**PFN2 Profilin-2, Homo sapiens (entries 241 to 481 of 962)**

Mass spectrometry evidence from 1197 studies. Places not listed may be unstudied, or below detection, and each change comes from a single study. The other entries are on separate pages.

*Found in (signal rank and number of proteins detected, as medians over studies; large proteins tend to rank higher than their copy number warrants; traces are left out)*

MCF-7 cells	no. 890 of 4200 (35 studies, middle half 490 to 1200)
HK-2 cells (Homo sapiens with Severe acute respiratory syndrome coronavirus 2)	no. 900 of 4300 (1 study)
SW620 cells	no. 1100 of 6700 (4 studies, 640 to 2200)
mesenchymal stem cells	no. 950 of 4800 (4 studies, 880 to 1100)
H4 cells	no. 980 of 5100 (1 study)
QH cells	no. 820 of 3500 (1 study)
kidney tubular epithelial cells	no. 1300 of 9200 (1 study)
HMC3 cells	no. 1200 of 8100 (2 studies, 880 to 1600)
HFF-1 cells	no. 960 of 4700 (4 studies, 530 to 1300)
RD cells	no. 1200 of 7700 (2 studies, 830 to 1600)
BT-549 cells	no. 1100 of 5900 (4 studies, 330 to 1800)
SUIT-2 cells	no. 670 of 2300 (2 studies, 550 to 800)
Ewing sarcoma cells	no. 1200 of 7300 (1 study)
A673 cells	no. 1100 of 5900 (2 studies)
articular chondrocytes	no. 1200 of 7200 (1 study)
liver endothelial cells	no. 1300 of 8400 (1 study)
HFFF-TERT fibroblasts (Homo sapiens with human cytomegalovirus)	no. 1100 of 5800 (1 study)
SUM159PT cells	no. 1100 of 5600 (5 studies, 160 to 1400)
cancer-associated fibroblasts	no. 1200 of 6700 (2 studies, 900 to 1500)
T24 cells	no. 950 of 4400 (4 studies, 88 to 3900)
NT2-D1 cells	no. 1000 of 4800 (1 study)
SW1990 cells	no. 1200 of 7000 (1 study)
A549-ACE2 cells (Homo sapiens with Severe acute respiratory syndrome-related coronavirus)	no. 1100 of 5700 (1 study)
type 1 skeletal muscle fibers	no. 630 of 1900 (1 study)
induced pluripotent stem cells	no. 1200 of 7200 (19 studies, middle half 900 to 2300)
HEK293T cells	no. 1100 of 5300 (44 studies, middle half 770 to 1800)
Caki-1 cells	no. 680 of 2200 (3 studies, 660 to 840)
Caco-2 cells	no. 1100 of 6000 (4 studies, 750 to 2100)
skeletal muscle myotubes	no. 850 of 3400 (2 studies, 390 to 1300)
bone marrow mesenchymal stromal cells	no. 1000 of 4800 (2 studies, 620 to 1400)
SK-N-SH cells (Homo sapiens with West Nile virus)	no. 820 of 3200 (1 study)
liver metastasis	no. 1200 of 7000 (1 study)
keratinocytes	no. 920 of 4000 (5 studies, 480 to 1400)
synovial fibroblasts	no. 1100 of 6000 (1 study)
HFFF2 cells (Homo sapiens with Human betaherpesvirus 5)	no. 1200 of 6800 (1 study)
CHLA-266 cells	no. 770 of 2700 (1 study)
urinary bladder	no. 820 of 3100 (2 studies, 650 to 980)
N/TERT keratinocytes	no. 1000 of 4700 (1 study)
A549 cells (Homo sapiens with Severe acute respiratory syndrome coronavirus 2)	no. 940 of 4100 (4 studies, 560 to 1000)
PC-3 and PC-3M cells	no. 760 of 2600 (1 study)
HUVEC-CS cells	no. 1100 of 5900 (1 study)
OVCAR-3 cells	no. 1300 of 7300 (3 studies, 650 to 2600)
skin organoid epidermis	no. 1200 of 7100 (1 study)
aortic smooth muscle cells	no. 1100 of 5300 (1 study)
ChiPS4 cells	no. 920 of 3900 (1 study)
Huh7 xenograft tumor (Homo sapiens with Mus musculus)	no. 990 of 4400 (1 study)
Hs68 cells	no. 510 of 1200 (1 study)
HFFF-TERT fibroblasts	no. 1300 of 6900 (2 studies, 940 to 1600)
cancer cell lines	no. 1300 of 6900 (2 studies, 920 to 1600)
RPTEC/TERT1 cells	no. 870 of 3300 (2 studies, 630 to 1100)
midbrain organoids	no. 1000 of 4400 (2 studies, 380 to 1600)
intestinal organoid monolayers (Homo sapiens with microbial community)	no. 1200 of 6300 (1 study)
iPSC-derived neural cells	no. 1400 of 8300 (1 study)
SK-N-BE(2) cells (Homo sapiens with Human alphaherpesvirus 3)	no. 1100 of 5600 (1 study)
ovarian tumor	no. 1300 of 7300 (3 studies, 540 to 2000)
SK-N-SH cells (Homo sapiens with Japanese encephalitis virus)	no. 870 of 3200 (1 study)
thyroid gland	no. 980 of 4100 (2 studies, 500 to 1500)
bronchial epithelial cells	no. 930 of 3700 (3 studies, 700 to 1100)
Huh1 cells	no. 1200 of 5900 (2 studies, 850 to 1500)
olfactory mucosa	no. 890 of 3300 (1 study)
lung microvascular endothelial cells	no. 1000 of 4600 (1 study)
Huh7 cells (Homo sapiens with Dengue virus)	no. 660 of 1800 (1 study)
bronchial epithelial cells (Homo sapiens with Severe acute respiratory syndrome coronavirus 2)	no. 1100 of 5400 (1 study)
A549 cells	no. 1200 of 6300 (28 studies, middle half 850 to 1800)
DAOY cells	no. 1200 of 5900 (2 studies, 820 to 1600)
Huh7 cells	no. 1300 of 6900 (11 studies, middle half 830 to 2200)
skin tumor	no. 1300 of 6500 (1 study)
semen	no. 420 of 720 (1 study)
HUVEC	no. 1200 of 6300 (6 studies, 940 to 1600)
endothelial colony forming cells	no. 1400 of 8300 (1 study)
ECRF24 cells	no. 900 of 3300 (1 study)
glomeruli	no. 990 of 4000 (2 studies, 780 to 1200)
Hs 578T cells	no. 1200 of 5600 (2 studies, 620 to 1700)
SK-MEL-239 cells	no. 1100 of 4700 (1 study)
placenta barrier model	no. 1300 of 7000 (1 study)
H1944 cells	no. 820 of 2700 (1 study)
HFFF-TERT fibroblasts (Homo sapiens with Vaccinia virus)	no. 1300 of 6900 (2 studies, 970 to 1700)
SK-N-SH cells	no. 920 of 3300 (1 study)
NCI-H1650 cells	no. 930 of 3300 (1 study)
oral squamous cell carcinoma	no. 1100 of 4600 (1 study)
SK-MEL-28 cells	no. 1300 of 7000 (2 studies, 1300 to 1400)
myoblasts	no. 840 of 2700 (2 studies, 670 to 1000)
brown adipocytes	no. 900 of 3100 (1 study)
temporal artery	no. 1100 of 4200 (1 study)
HEK293 cells	no. 1300 of 6000 (47 studies, middle half 720 to 2000)
brain microvascular endothelial cells	no. 1100 of 4900 (5 studies, 930 to 1300)
A549-ACE2 cells	no. 1200 of 5700 (3 studies, 1000 to 1800)
premotor cortex	no. 1000 of 3700 (1 study)
umbilical vein endothelial cells	no. 1200 of 5400 (5 studies, 760 to 1500)
head and neck squamous cell carcinoma tumor	no. 1600 of 9200 (1 study)
glioblastoma primary cells	no. 920 of 3200 (1 study)
skeletal muscle fibers	no. 810 of 2400 (4 studies, 670 to 1200)
epiretinal membrane	no. 560 of 1200 (1 study)
A549-ACE2 cells (Homo sapiens with Severe acute respiratory syndrome coronavirus 2)	no. 1200 of 5700 (3 studies, 1000 to 1600)
WI-38 cells	no. 840 of 2500 (1 study)
SW480 cells	no. 1400 of 6700 (8 studies, middle half 640 to 1600)
intrahepatic cholangiocarcinoma cell lines	no. 870 of 2700 (1 study)
blood outgrowth endothelial cells	no. 1500 of 8300 (1 study)
adrenal gland	no. 1300 of 6300 (3 studies, 1300 to 2400)
diffuse intrinsic pontine glioma cells	no. 860 of 2600 (1 study)
LS174T cells	no. 1000 of 3500 (1 study)
JSQ-3 cells	no. 970 of 3300 (1 study)
H1688 cells	no. 790 of 2200 (1 study)
foreskin fibroblasts	no. 940 of 3000 (3 studies, 670 to 2200)
prostate cancer organoids	no. 1400 of 7100 (1 study)
HGEK-16 gingival keratinocytes (Homo sapiens with Aggregatibacter aphrophilus with Aggregatibacter actinomycetemcomitans)	no. 990 of 3300 (1 study)
Huh-7 Lunet cells	no. 900 of 2700 (1 study)
Purkinje cells	no. 1000 of 3400 (1 study)
HCA2 fibroblasts	no. 770 of 2000 (1 study)
lung adenocarcinoma cells	no. 1300 of 5600 (3 studies, 660 to 1800)
epidermis of skin equivalent	no. 1100 of 3700 (1 study)
1321N1 cells	no. 1800 of 11000 (1 study)
H4 neuroglioma cells	no. 1000 of 3500 (1 study)
lentoid bodies	no. 1600 of 8700 (1 study)
Ewing sarcoma xenograft tumors (Homo sapiens with Mus musculus)	no. 1300 of 5600 (1 study)
epidermal keratinocytes	no. 610 of 1200 (1 study)
pancreatic neuroendocrine neoplasm	no. 1500 of 7000 (1 study)
endometrium	no. 1100 of 4000 (1 study)
myoblasts (Homo sapiens with Zika virus)	no. 1000 of 3300 (1 study)
EBC-1 cells	no. 1500 of 7100 (1 study)
mammary epithelial and breast cancer cell lines	no. 1200 of 4300 (1 study)
myotubes	no. 1000 of 3500 (2 studies, 670 to 1400)
pancreas	no. 1300 of 5400 (4 studies, 390 to 2000)
hTERT-BJ-5ta fibroblasts	no. 850 of 2300 (1 study)
HMEC-1 cells	no. 1000 of 3300 (1 study)
honeycomb cyst airway	no. 1100 of 3500 (1 study)
KM12C cells	no. 1500 of 6800 (1 study)
WPMY-1 cells	no. 990 of 3100 (1 study)
pericytes (Homo sapiens with Human immunodeficiency virus 1 with Severe acute respiratory syndrome coronavirus 2)	no. 1400 of 6500 (1 study)
pericytes (Homo sapiens with Severe acute respiratory syndrome coronavirus 2)	no. 1500 of 6500 (1 study)
HepG2 cells	no. 1500 of 6400 (18 studies, middle half 960 to 2000)
SK-HEP-1 cells	no. 1100 of 3600 (1 study)
H1792 cells	no. 980 of 2900 (1 study)
low-grade serous ovarian cancer cells	no. 1100 of 3400 (1 study)
aortic endothelial cells	no. 1500 of 6100 (2 studies, 1000 to 1900)
bladder cancer cell lines	no. 1300 of 4900 (1 study)
iPSC-derived cardiomyocytes	no. 1300 of 4600 (8 studies, middle half 830 to 1700)
lung	no. 1400 of 5300 (6 studies, 560 to 3000)
PNT1A cells	no. 1400 of 5300 (1 study)
HGEK-16 gingival keratinocytes (Homo sapiens with Aggregatibacter aphrophilus)	no. 1100 of 3300 (1 study)
NCI-H838 cells	no. 1000 of 3100 (1 study)
SNU-C5 cells (Homo sapiens with Escherichia coli)	no. 1800 of 9100 (1 study)
T47D cells	no. 1300 of 4800 (5 studies, 560 to 2000)
HFFF-TERT fibroblasts (Homo sapiens with Human betaherpesvirus 5)	no. 1600 of 7000 (2 studies, 1300 to 1900)
mitral valve	no. 820 of 1900 (2 studies, 460 to 1200)
differentiated neural progenitor cells	no. 1500 of 5900 (1 study)
stem cell-derived cardiomyocyte aggregates	no. 1200 of 4000 (1 study)
UMRC-2 cells	no. 930 of 2400 (1 study)
SCC-25 cells	no. 1100 of 3300 (1 study)
LNCaP cells	no. 1500 of 6300 (5 studies, 1100 to 3300)
Ishikawa cells	no. 1400 of 5400 (2 studies, 520 to 2300)
kidney cortex	no. 1300 of 4600 (2 studies, 1100 to 1500)
carotid atherosclerotic plaque	no. 1100 of 3000 (2 studies, 960 to 1200)
OMM2.3 cells	no. 1100 of 3300 (1 study)
A549-hACE2 cells (Homo sapiens with Severe acute respiratory syndrome coronavirus 2)	no. 1600 of 6700 (1 study)
HCT116 cells	no. 1400 of 5300 (33 studies, middle half 860 to 1800)
thyroid	no. 880 of 2000 (2 studies, 530 to 1200)
kidney	no. 1100 of 3200 (7 studies, 130 to 1900)
A549 cells (Homo sapiens with Influenza A virus)	no. 1600 of 7100 (4 studies, 760 to 2500)
SNU-C5 cells	no. 1700 of 8000 (1 study)
enteroids	no. 1600 of 6300 (1 study)
HGEK-16 gingival keratinocytes (Homo sapiens with Aggregatibacter actinomycetemcomitans)	no. 1100 of 3300 (1 study)
pancreatic tumor	no. 1400 of 5100 (4 studies, 820 to 3500)
NBL-S cells	no. 1200 of 3900 (1 study)
A549-hACE2 cells	no. 1600 of 6700 (1 study)
GP2d cells	no. 1600 of 6200 (1 study)
induced hepatocytes	no. 1500 of 5900 (1 study)
DKFZ-BT66 cells	no. 1500 of 5700 (1 study)
neuroblastoma cells	no. 1200 of 3800 (1 study)
trigeminal ganglion	no. 960 of 2300 (1 study)
colon submucosa/wall	no. 1100 of 3000 (1 study)
GSC456 glioblastoma stem cells	no. 1700 of 7000 (1 study)
meninges	no. 1100 of 2800 (2 studies, 1000 to 1100)
type 2 skeletal muscle fibers	no. 880 of 1900 (1 study)
A431/CCKBR cells	no. 1200 of 3500 (1 study)
amygdala	no. 840 of 1700 (1 study)
LN-229 cells	no. 1100 of 2900 (1 study)
H226 cells	no. 1100 of 3100 (1 study)
NLF cells	no. 1200 of 3600 (1 study)
pancreatic cancer cell lines	no. 1200 of 3500 (1 study)
Jurkat cells	no. 1600 of 6500 (14 studies, middle half 970 to 2500)
HFF-1 cells (Homo sapiens with Human betaherpesvirus 5)	no. 1500 of 5100 (1 study)
2102Ep cells	no. 1200 of 3200 (1 study)
MCF10A cells	no. 1400 of 4500 (10 studies, middle half 860 to 1900)
OECM-1 cells	no. 1700 of 6700 (1 study)
OV81.2 cells	no. 1800 of 7200 (1 study)
hepatic stellate cells	no. 1700 of 6400 (1 study)
22Rv1 cells	no. 1500 of 5100 (9 studies, middle half 760 to 1900)
HGEK-16 gingival keratinocytes	no. 1200 of 3100 (1 study)
low-grade serous ovarian carcinoma cell lines	no. 1500 of 5500 (1 study)
endometrial stromal cells	no. 740 of 1300 (1 study)
HPDE cells	no. 1000 of 2500 (1 study)
WM239A cells	no. 1800 of 7200 (1 study)
MO3.13 cells	no. 1100 of 2600 (2 studies, 860 to 1300)
bone marrow stromal cells	no. 1100 of 2800 (2 studies, 400 to 1800)
colorectal cancer organoids	no. 1100 of 3000 (3 studies, 730 to 1500)
NCI-H23 cells	no. 1500 of 5400 (2 studies, 1100 to 2000)
oocytes	no. 920 of 1900 (1 study)
heart	no. 1200 of 3500 (4 studies, 840 to 2100)
bone marrow mesenchymal stem cells	no. 1300 of 4000 (3 studies, 260 to 4200)
astrocytes (Homo sapiens with Severe acute respiratory syndrome coronavirus 2)	no. 1600 of 5600 (1 study)
embryoid bodies	no. 1800 of 7200 (1 study)
breast tumor	no. 1300 of 3700 (8 studies, middle half 880 to 1700)
SCaBER cells	no. 1600 of 5400 (1 study)
293T cells (Homo sapiens with Severe acute respiratory syndrome coronavirus 2)	no. 1900 of 7600 (1 study)
colon goblet cells	no. 1800 of 6800 (1 study)
adipose-derived stem cells	no. 1200 of 3100 (1 study)
Hs 766T cells	no. 1100 of 2400 (2 studies, 980 to 1200)
tumor pericytes	no. 1600 of 5600 (1 study)
tear fluid and conjunctival cells	no. 720 of 1100 (1 study)
ARPE-19 cells	no. 1800 of 6600 (2 studies, 780 to 2800)
NCI-H1975 cells	no. 1600 of 5500 (2 studies, 1300 to 2000)
Huh7 cells (Homo sapiens with Severe acute respiratory syndrome coronavirus 2)	no. 1700 of 5900 (2 studies, 1200 to 2200)
glomerulus	no. 950 of 1900 (3 studies, 300 to 1300)
colon organoids	no. 1300 of 3300 (3 studies, 290 to 1900)
prostate cancer cells	no. 2000 of 8400 (2 studies, 660 to 3400)
OMM2.5 cells	no. 1300 of 3400 (1 study)
trophoblast stem cells	no. 1600 of 5200 (2 studies, 1000 to 2200)
ocular surface	no. 900 of 1600 (1 study)
DLD-1 cells	no. 1500 of 4600 (7 studies, 790 to 1900)
cartilage chondrocytes	no. 1300 of 3100 (1 study)
HPAC cells	no. 1100 of 2400 (3 studies, 820 to 1900)
rectal cancer	no. 1400 of 4000 (1 study)
cultured adipocytes	no. 1800 of 6000 (1 study)
kidney tubulointerstitium	no. 1900 of 6800 (1 study)
urine	no. 1100 of 2100 (2 studies, 1000 to 1100)
embryonic stem cells	no. 1900 of 7100 (6 studies, 520 to 2300)
fibroblasts (Homo sapiens with human cytomegalovirus)	no. 1900 of 6600 (1 study)
air-liquid interface bronchial epithelial cultures (Homo sapiens with Rhinovirus C)	no. 1000 of 1900 (1 study)
HFF-1 cells (Homo sapiens with Monkeypox virus)	no. 1300 of 3000 (1 study)
BxPC-3 cells	no. 1100 of 2400 (1 study)
C-33 A cells	no. 850 of 1400 (1 study)
glioblastoma stem cells	no. 1400 of 3400 (1 study)
podocytes	no. 1200 of 2700 (2 studies, 1100 to 1300)
myocardium	no. 1200 of 2800 (1 study)
UPMM2 cells	no. 1300 of 3000 (1 study)
oral squamous cell carcinoma tissue	no. 960 of 1700 (1 study)
testis	no. 1800 of 5700 (1 study)
3D intestinal model (Homo sapiens with Entamoeba histolytica)	no. 840 of 1200 (1 study)
muscle-tendon tissue	no. 1300 of 3000 (1 study)
VCaP cells	no. 1900 of 6300 (2 studies, 840 to 3000)